Title: MXAN_5626 (Uncharacterized protein) in Myxococcus xanthus

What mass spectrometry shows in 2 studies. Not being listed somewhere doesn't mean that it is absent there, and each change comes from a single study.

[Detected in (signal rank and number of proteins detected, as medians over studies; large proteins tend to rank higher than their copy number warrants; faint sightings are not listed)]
- cultured cells — no. 2000 of 4500 (2 studies, 1600 to 2300)

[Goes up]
- ddiA deletion vs wild type, in exponentially growing suspension cultures of Myxococcus xanthus DK1622 in CTT medium: 2.5× (n=4)
- ddiA deletion vs wild type, both treated with mitomycin C for 5 h, in exponentially growing suspension cultures of Myxococcus xanthus DK1622 in CTT medium: 1.9× (n=4)